## Rattus norvegicus Nos1 Nitric oxide synthase 1

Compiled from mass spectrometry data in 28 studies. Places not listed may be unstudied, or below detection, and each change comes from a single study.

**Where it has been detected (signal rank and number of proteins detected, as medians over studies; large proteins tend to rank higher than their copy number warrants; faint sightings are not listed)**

neurointermediate lobe of pituitary	rank 140 of 7400 (2 studies, 80 to 190)
medial amygdala	rank 270 of 4500 (1 study)
lateral septum	rank 260 of 3800 (1 study)
cerebellum molecular layer	rank 630 of 5100 (1 study)
nucleus accumbens	rank 1200 of 5900 (2 studies, 920 to 1500)
medial prefrontal cortex	rank 1200 of 4500 (1 study)
hippocampus	rank 1400 of 4600 (8 studies, middle half 990 to 2800)
spinal cord	rank 1600 of 6200 (3 studies, 940 to 2100)
cortical neurons	rank 1400 of 4700 (1 study)
cerebellar white matter	rank 1500 of 4900 (1 study)
frontal cortex	rank 1700 of 5800 (2 studies, 800 to 2500)
brain	rank 1800 of 3400 (6 studies, 870 to 2600)
neocortex	rank 2000 of 3300 (1 study)
cerebral cortex	rank 2400 of 3900 (1 study)
trigeminal ganglion	rank 3300 of 4800 (1 study)

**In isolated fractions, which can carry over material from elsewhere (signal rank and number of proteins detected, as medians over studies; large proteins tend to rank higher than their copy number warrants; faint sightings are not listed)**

frontal cortex, synaptosomes	rank 800 of 6700 (1 study)

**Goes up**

hippocampus of 8.5-month-old male rats; NHE6 knockout vs wild type: 1.3x (n=7)